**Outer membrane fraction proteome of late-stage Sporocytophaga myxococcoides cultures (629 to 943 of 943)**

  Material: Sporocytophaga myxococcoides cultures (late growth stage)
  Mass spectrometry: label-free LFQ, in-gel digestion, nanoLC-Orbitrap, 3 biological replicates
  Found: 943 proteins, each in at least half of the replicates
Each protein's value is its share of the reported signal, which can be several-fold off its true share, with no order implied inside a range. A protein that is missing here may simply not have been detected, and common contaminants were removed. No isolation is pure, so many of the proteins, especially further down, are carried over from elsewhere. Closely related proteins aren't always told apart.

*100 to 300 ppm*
  cas9 – CRISPR-associated endonuclease Cas9
  fabH – Beta-ketoacyl-[acyl-carrier-protein] synthase III
  folD – Bifunctional protein FolD
  hppA – Putative K(+)-stimulated pyrophosphate-energized sodium pump
  MYP_1220 – Glyceraldehyde-3-phosphate dehydrogenase
  MYP_1360 – OmpA family peptidoglycan-associated lipoprotein
  MYP_1577 – Band 7 domain-containing protein
  MYP_1581 – Phage shock protein A
  MYP_1726 – Uncharacterized protein
  MYP_1770 – Probable ATP-binding protein YbiT
  MYP_2041 – Saccharopine dehydrogenase [NAD(+), L-lysine-forming]
  MYP_2134 – Cell wall-associated hydrolase
  MYP_2306 – Heat shock and oxidative stress RNA polymerase sigma-E factor
  MYP_2436 – DUF4136 domain-containing protein
  MYP_335 – Aldo/keto reductase
  MYP_3388 – Uncharacterized protein
  MYP_3417 – Bacteroidetes-specific membrane protein
  MYP_38 – D-alpha,beta-D-heptose 7-phosphate 1-kinase
  MYP_3836 – Oxidoreductase
  MYP_3998 – Histidine kinase hamp region domain protein
  MYP_4265 – Beta-ACP synthase
  MYP_4641 – Cell division trigger factor
  MYP_4652 – Outer membrane protein
  MYP_4775 – Propionyl-CoA carboxylase beta chain
  MYP_4809 – Phosphopeptide-binding protein
  MYP_58 – Nucleotide-binding protein
  MYP_65 – Replication-associated recombination protein A
  MYP_919 – histidine kinase
  nusG – Transcription termination/antitermination protein NusG
  rpmC – Large ribosomal subunit protein uL29
  rsfS – Ribosomal silencing factor RsfS
  tyrS – Tyrosine--tRNA ligase

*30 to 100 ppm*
  aroQ – 3-dehydroquinate dehydratase
  asnA – Aspartate--ammonia ligase
  clpX – ATP-dependent Clp protease ATP-binding subunit ClpX
  cysH – Adenosine 5'-phosphosulfate reductase
  der – GTPase Der
  engB – Probable GTP-binding protein EngB
  fmt – Methionyl-tRNA formyltransferase
  gpmA – 2,3-bisphosphoglycerate-dependent phosphoglycerate mutase
  hflX – GTPase HflX
  hisD – Histidinol dehydrogenase
  hisF – Imidazole glycerol phosphate synthase subunit HisF
  mnmA – tRNA-specific 2-thiouridylase MnmA
  mnmG – tRNA uridine 5-carboxymethylaminomethyl modification enzyme MnmG
  msrA – Peptide methionine sulfoxide reductase MsrA
  MYP_101 – Xaa-Pro aminopeptidase
  MYP_102 – Serine protease
  MYP_111 – Zinc protease
  MYP_1187 – DNA polymerase IV
  MYP_1255 – Uncharacterized protein
  MYP_1268 – Secretion system C-terminal sorting domain-containing protein
  MYP_1295 – Protein involved in gliding motility RemB
  MYP_1359 – Glycosyltransferase
  MYP_1370 – Nucleotide modification associated domain-containing protein
  MYP_1410 – Heptosyltransferase
  MYP_15 – GDP-mannose pyrophosphatase
  MYP_1507 – Damage-inducible protein DinB
  MYP_1514 – EF-hand domain-containing protein
  MYP_1528 – Small RNA 2'-O-methyltransferase
  MYP_1537 – MORN repeat protein
  MYP_1558 – Short-chain dehydrogenase
  MYP_158 – PKD-like domain-containing protein
  MYP_1584 – Transferase
  MYP_1590 – Esterase/lipase
  MYP_1601 – Peptidase S8/S53 subtilisin kexin sedolisin
  MYP_1634 – Gliding motility lipoprotein GldD
  MYP_1637 – Single-stranded DNA-binding protein
  MYP_1664 – Anti-sigma regulatory factor
  MYP_1717 – ABC transporter domain-containing protein
  MYP_1758 – Nucleoside diphosphate kinase
  MYP_1774 – Uncharacterized protein
  MYP_1775 – Oxidoreductase
  MYP_1794 – cellulase
  MYP_1828 – cysteine desulfurase
  MYP_1837 – Thiol:disulfide interchange protein DsbD N-terminal domain-containing protein
  MYP_1883 – Alanine racemase
  MYP_1914 – Lipid-binding protein
  MYP_1936 – OmpA-like domain-containing protein
  MYP_1951 – Fructose-1,6-bisphosphatase-like protein
  MYP_1955 – Molecular chaperone Skp
  MYP_1991 – inorganic diphosphatase
  MYP_20 – LPS-assembly protein LptD central domain-containing protein
  MYP_2000 – SPOR domain-containing protein
  MYP_2026 – Cyclohex-1-ene-1-carbonyl-CoA dehydrogenase
  MYP_205 – Alkyl hydroperoxide reductase
  MYP_2060 – Uncharacterized protein
  MYP_2061 – Dyp-type peroxidase C-terminal domain-containing protein
  MYP_2121 – N-acetyltransferase domain-containing protein
  MYP_2127 – C-terminal processing peptidase-3
  MYP_2139 – Smr protein/MutS2
  MYP_2146 – Alanine dehydrogenase
  MYP_2151 – AMP nucleosidase
  MYP_2207 – DNA 3'-5' helicase
  MYP_2211 – Probable transcriptional regulatory protein MYP_2211
  MYP_2228 – Aminopeptidase N
  MYP_2238 – Phosphatase GppA
  MYP_2248 – Peptidase M20 dimerisation domain-containing protein
  MYP_2249 – DUF1573 domain-containing protein
  MYP_2269 – Ketoreductase domain-containing protein
  MYP_2274 – FeS assembly protein SufD
  MYP_2278 – BrxA/BrxB family bacilliredoxin
  MYP_2331 – FOG protein containing PKD repeat
  MYP_2342 – 3-deoxy-8-phosphooctulonate synthase
  MYP_243 – OmpA-like domain-containing protein
  MYP_2461 – Uncharacterized protein
  MYP_2463 – Uncharacterized protein
  MYP_2473 – Putative periplasmic serine endoprotease DegP-like
  MYP_2474 – Oxidoreductase
  MYP_2497 – Response regulator receiver protein
  MYP_2499 – Glycosyl transferase family 3 N-terminal domain-containing protein
  MYP_2517 – Serine O-acetyltransferase
  MYP_2570 – Protease
  MYP_2622 – Mandelate racemase/muconate lactonizing enzyme C-terminal domain-containing protein
  MYP_2623 – Peptidyl-prolyl cis-trans isomerase
  MYP_2624 – Bacteroidetes-specific membrane protein
  MYP_2639 – RNA polymerase sigma factor rpoD
  MYP_267 – Gliding motility-like protein
  MYP_2696 – Short-chain dehydrogenase
  MYP_2705 – O-acetylhomoserine sulfhydrylase
  MYP_276 – Response regulator receiver
  MYP_2821 – NAD-dependent dehydratase
  MYP_285 – Heme biosynthesis protein HemY
  MYP_2852 – Luciferase-like monooxygenase
  MYP_2912 – Bacteroidetes-specific membrane protein
  MYP_3067 – Glycoside hydrolase
  MYP_307 – DEAD-box ATP-dependent RNA helicase RhpA
  MYP_3124 – DUF2911 domain-containing protein
  MYP_328 – ABC transporter
  MYP_3327 – NmrA family protein
  MYP_3389 – Dihydroorotase
  MYP_3393 – Glycosyl transferase
  MYP_3411 – Membrane protein
  MYP_3446 – O-methyltransferase
  MYP_3448 – Uncharacterized protein
  MYP_3465 – FAD dependent oxidoreductase domain-containing protein
  MYP_3483 – Transcriptional regulator
  MYP_3486 – Oligoendopeptidase F
  MYP_3490 – Gingipain domain-containing protein
  MYP_3506 – Nucleotidyltransferase
  MYP_3566 – PAS domain S-box protein
  MYP_3668 – Cation/multidrug efflux pump
  MYP_3689 – Glycoside hydrolase family protein
  MYP_3706 – DUF5723 domain-containing protein
  MYP_3799 – Response regulator rcp1
  MYP_3821 – Polyprenyl synthetase
  MYP_3857 – Fibronectin type III domain-containing protein
  MYP_3867 – Outer membrane protein beta-barrel domain-containing protein
  MYP_3901 – Glutathione peroxidase
  MYP_3936 – Glycosyl transferase family protein
  MYP_3959 – Dehydrogenase
  MYP_4007 – G-D-S-L family lipolytic protein
  MYP_4117 – Chaperone protein HtpG
  MYP_4136 – Uncharacterized protein
  MYP_4156 – RNA polymerase sigma factor RpoE
  MYP_4183 – DUF4230 domain-containing protein
  MYP_4185 – Methyltransferase domain-containing protein
  MYP_4189 – TPR repeat-containing protein
  MYP_4192 – DUF4835 domain-containing protein
  MYP_4204 – Aminoglycoside phosphotransferase domain-containing protein
  MYP_4205 – Glutamine synthetase
  MYP_4226 – Carbonic anhydrase 2
  MYP_425 – Uncharacterized protein
  MYP_4251 – 3-oxoacyl-[acyl-carrier-protein] synthase 1
  MYP_4275 – YegS BmrU family lipid kinase
  MYP_431 – Putative cyclopropane-fatty-acyl-phospholipid synthase
  MYP_4320 – dTDP-4-dehydrorhamnose 3,5-epimerase
  MYP_4321 – Polysaccharide export periplasmic protein
  MYP_4328 – Shikimate dehydrogenase substrate binding domain protein
  MYP_4349 – Beta-glucanase
  MYP_4351 – Carbonic anhydrase
  MYP_4386 – Histidine kinase/HSP90-like ATPase domain-containing protein
  MYP_4387 – SiaC family regulatory phosphoprotein domain-containing protein
  MYP_4388 – ABC transporter domain-containing protein
  MYP_4398 – SAM-dependent methyltransferase
  MYP_4500 – Amine oxidase domain-containing protein
  MYP_4501 – Phytoene synthase
  MYP_4507 – Alpha-2-macroglobulin domain-containing protein
  MYP_4521 – ribonucleoside-diphosphate reductase
  MYP_4528 – ABC transporter ATP-binding protein
  MYP_4541 – RNA methyltransferase
  MYP_4548 – Glutamate dehydrogenase
  MYP_4693 – Histone H1
  MYP_4746 – Cytochrome c oxidase subunit I
  MYP_4748 – Quinol:cytochrome C oxidoreductase
  MYP_4777 – Mucoidy inhibitor MuiA family protein
  MYP_4806 – Uncharacterized protein
  MYP_4820 – Ribosomal subunit interface protein
  MYP_484 – Histidine kinase
  MYP_4841 – AB hydrolase-1 domain-containing protein
  MYP_4846 – WD-40-like repeat-containing protein
  MYP_485 – Sensory/regulatory protein RpfC
  MYP_4923 – Response regulator of the LytR/AlgR family
  MYP_4943 – Outer membrane protein beta-barrel domain-containing protein
  MYP_4967 – Glycoside hydrolase
  MYP_4993 – ABC transporter related protein
  MYP_4998 – 2-hydroxyacid dehydrogenase
  MYP_5033 – Peptidoglycan binding-like domain-containing protein
  MYP_523 – GH3 auxin-responsive promoter
  MYP_560 – Uncharacterized protein
  MYP_562 – Outer membrane efflux protein
  MYP_571 – AB hydrolase-1 domain-containing protein
  MYP_578 – Flavoprotein
  MYP_603 – ABC-type phosphate transporter substrate-binding component
  MYP_608 – Nucleotide-binding protein MYP_608
  MYP_622 – UDP-N-acetylmuramate:L-alanyl-gamma-D-glutamyl-meso-diaminopimelate ligase
  MYP_67 – DUF6089 domain-containing protein
  MYP_717 – Outer membrane receptor protein
  MYP_734 – NADH dehydrogenase subunit G
  MYP_756 – DUF4468 domain-containing protein
  MYP_763 – NTE family protein rssA
  MYP_764 – Uncharacterized protein
  MYP_778 – Uncharacterized protein
  MYP_797 – Phosphohistidine phosphatase
  MYP_820 – Aminotransferase class I and II
  MYP_897 – Uncharacterized protein
  MYP_902 – Formiminoglutamase-like protein
  MYP_912 – Cytokinin riboside 5'-monophosphate phosphoribohydrolase
  MYP_914 – UvrABC system protein A
  MYP_936 – Gliding motility protein
  MYP_955 – Fe-S oxidoreductase, dehydrogenase subunit
  MYP_958 – Condensin subunit ScpB
  MYP_988 – Transcriptional regulator
  pdxJ – Pyridoxine 5'-phosphate synthase
  prmA – Ribosomal protein L11 methyltransferase
  purD – Phosphoribosylamine--glycine ligase
  purE – N5-carboxyaminoimidazole ribonucleotide mutase
  queE – 7-carboxy-7-deazaguanine synthase
  rbfA – Ribosome-binding factor A
  ribBA – Riboflavin biosynthesis protein RibBA
  rnc – Ribonuclease 3
  rsmG – Ribosomal RNA small subunit methyltransferase G
  ruvB – Holliday junction branch migration complex subunit RuvB
  tal – Probable transaldolase
  thiC – Phosphomethylpyrimidine synthase
  thyA – Thymidylate synthase
  trpC – Indole-3-glycerol phosphate synthase
  trpD – Anthranilate phosphoribosyltransferase

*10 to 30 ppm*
  acpP – Acyl carrier protein
  hemE – Uroporphyrinogen decarboxylase
  hisH – Imidazole glycerol phosphate synthase subunit HisH
  lepA – Elongation factor 4
  menG – Demethylmenaquinone methyltransferase
  mutS – DNA mismatch repair protein MutS
  MYP_1026 – Aminopeptidase
  MYP_1073 – Uracil phosphoribosyltransferase
  MYP_1188 – EVE domain-containing protein
  MYP_1226 – Amidohydrolase
  MYP_1263 – Uncharacterized protein
  MYP_1532 – Transcription-repair coupling factor
  MYP_1592 – NADH:ubiquinone reductase (non-electrogenic)
  MYP_1603 – DoxX family protein
  MYP_1627 – Bacteroidetes-specific membrane protein
  MYP_1628 – Peptidoglycan-associated lipoprotein
  MYP_1727 – Outer membrane protein beta-barrel domain-containing protein
  MYP_1957 – Peroxiredoxin osmC
  MYP_2144 – Transketolase
  MYP_220 – Agmatine deiminase
  MYP_2252 – Uncharacterized protein
  MYP_2302 – 6-carboxy-5,6,7,8-tetrahydropterin synthase
  MYP_2393 – Bacteroidetes-specific putative membrane protein
  MYP_2430 – Circularly permuted ATP-grasp type 2 domain-containing protein
  MYP_2922 – Putative thioesterase
  MYP_3066 – DUF4256 domain-containing protein
  MYP_316 – Protein-export membrane protein SecG
  MYP_3206 – Mannan endo-1,4-beta-mannosidase
  MYP_3548 – chitinase
  MYP_3586 – Collagenase
  MYP_3608 – Sensor protein FixL
  MYP_3664 – histidine kinase
  MYP_3695 – TerB family tellurite resistance protein
  MYP_3708 – Cystathionine beta-lyase/cystathionine gamma-synthase
  MYP_3848 – Bacterial surface antigen (D15) domain-containing protein
  MYP_3879 – Transcriptional regulator
  MYP_4130 – Gas vesicle protein
  MYP_4152 – ABC transporter
  MYP_4190 – DNA-directed RNA polymerase subunit omega
  MYP_4238 – Nitrogen regulatory protein P-II
  MYP_4281 – LysM repeat-containing protein
  MYP_4292 – EF hand domain protein
  MYP_4324 – Putative dihydroflavonol-4-reductase
  MYP_4354 – Glycoside hydrolase family 8
  MYP_4357 – Amidotransferase
  MYP_4406 – DUF2130 domain-containing protein
  MYP_4473 – Pirin-like protein
  MYP_4564 – Probable ATP-binding protein YbiT
  MYP_461 – HAMP domain-containing protein
  MYP_4751 – Molybdopterin oxidoreductase
  MYP_4828 – OmpH family outer membrane protein
  MYP_4836 – AB hydrolase-1 domain-containing protein
  MYP_4927 – Thioesterase superfamily protein
  MYP_520 – DUF1573 domain-containing protein
  MYP_522 – Pyridoxal phosphate homeostasis protein
  MYP_533 – GTP cyclohydrolase 1 type 2 homolog
  MYP_55 – Lauroyl/myristoyl acyltransferase
  MYP_554 – 3-oxoacyl-[acyl-carrier-protein] synthase 2
  MYP_557 – Putative transmembrane glycosyltransferase
  MYP_69 – Chalcone isomerase domain-containing protein
  MYP_956 – Oxidoreductase
  MYP_998 – asparagine synthase (glutamine-hydrolyzing)
  pyrB – Aspartate carbamoyltransferase
  pyrF – Orotidine 5'-phosphate decarboxylase
  radA – DNA repair protein RadA
  rpmG – Large ribosomal subunit protein bL33
  rpsO – Small ribosomal subunit protein uS15
  thiG – Thiazole synthase
  truA – tRNA pseudouridine synthase A
  uvrB – UvrABC system protein B

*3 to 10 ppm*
  MYP_2213 – DUF4340 domain-containing protein
  MYP_3957 – Thiazole biosynthesis protein ThiJ
  MYP_4222 – UDP-N-acetylmuramate--L-alanine ligase
  MYP_4454 – Anhydro-N-acetylmuramic acid kinase
  rpmE2 – Large ribosomal subunit protein bL31B
  rpsT – Small ribosomal subunit protein bS20

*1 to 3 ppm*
  MYP_769 – SPOR domain-containing protein